Extracellular calcium-sensing receptor (CASR), Homo sapiens

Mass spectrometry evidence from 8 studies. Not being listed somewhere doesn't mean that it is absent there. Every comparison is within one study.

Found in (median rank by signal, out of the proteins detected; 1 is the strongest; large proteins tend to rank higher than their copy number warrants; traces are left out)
pancreatic islets	no. 1200 of 6900 (1 study)
kidney cortex	no. 1800 of 6200 (1 study)
kidney tubulointerstitium	no. 1900 of 6800 (1 study)
TT cells	no. 2300 of 8100 (1 study)
pancreas	no. 2800 of 5400 (2 studies, 2400 to 3300)
pancreatic neuroendocrine neoplasm	no. 4400 of 7000 (1 study)
exocrine pancreas	no. 4300 of 6700 (1 study)

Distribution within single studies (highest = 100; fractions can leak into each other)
TT cells 100

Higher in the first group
osteogenic induction for 14 days vs growth medium (day 0), control shRNA cells — human ASC/TERT1 adipose-derived mesenchymal stem cells carrying a control shRNA vector — 1.7-fold (n=3)

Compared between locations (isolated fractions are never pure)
islets vs exocrine tissue, non-pregnant — Homo sapiens — 5.8-fold higher (n=6)